## Amino acid carrier protein (SAUSA300_1252) in Staphylococcus aureus

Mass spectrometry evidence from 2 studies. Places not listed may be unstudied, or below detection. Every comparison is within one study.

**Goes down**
- 6 µM L15 (5 h) vs DMSO — Staphylococcus aureus USA300 Lac (JE2) cells — 1.7-fold (n=4)
- 6 h vs 3 h of growth — cells of Staphylococcus aureus USA300 LAC grown in TSB — 1.7-fold (n=4)
- 16 h vs 3 h of growth — cells of Staphylococcus aureus USA300 LAC grown in TSB — 2.2-fold (n=4)
- 6 h vs 3 h of growth — secreted proteins from Staphylococcus aureus USA300 LAC cultures grown in TSB — quantified only in 3 h (n=4)